PCP PORCUPINE, Sm protein E1 in Arabidopsis thaliana

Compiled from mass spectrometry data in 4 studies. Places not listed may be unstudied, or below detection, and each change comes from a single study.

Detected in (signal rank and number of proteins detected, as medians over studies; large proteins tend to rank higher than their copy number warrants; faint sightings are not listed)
seed: no. 1500 of 7800 (1 study)
root: no. 2500 of 4800 (1 study)

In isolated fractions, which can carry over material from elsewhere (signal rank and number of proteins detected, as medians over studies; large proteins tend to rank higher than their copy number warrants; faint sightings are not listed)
cell suspension culture, soluble fraction: no. 420 of 6000 (1 study)
leaf, thylakoid membranes: no. 560 of 2000 (1 study)